# Bordetella pertussis BP2757 (Cold shock-like protein CspA)

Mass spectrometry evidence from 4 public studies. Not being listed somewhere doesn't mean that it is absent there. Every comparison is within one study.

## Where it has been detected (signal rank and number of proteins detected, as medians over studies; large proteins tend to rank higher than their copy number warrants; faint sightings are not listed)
• cultured cells — #550 of 1400 (3 studies, 440 to 600)

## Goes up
• Bordetella pertussis Tohama I cultured in Steiner-Scholte medium | hfq deletion vs wild type, both in iron-replete medium | 1.5x (n=4)
• Bordetella pertussis Tohama I bacterial cells grown in Stainer-Scholte medium | JN1 rplN 5'-UTR mutant vs wild type | 1.6x (n=3)
• TCA-precipitated culture supernatant of Bordetella pertussis Tohama I grown in Stainer-Scholte medium | JN1 rplN 5'-UTR mutant vs wild type | 1.6x (n=3)
• Bordetella pertussis Tohama I cells grown in Stainer-Scholte medium | 50 mM MgSO4 modulating conditions vs non-modulating conditions, in wild type | 3.6x (n=5)

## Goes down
• Bordetella pertussis Tohama I cultured in Steiner-Scholte medium | iron-depleted vs iron-replete medium, wild type | 1.5x (n=4)
• Bordetella pertussis Tohama I cultured in Steiner-Scholte medium | iron-depleted vs iron-replete medium, hfq mutant | 2.1x (n=4)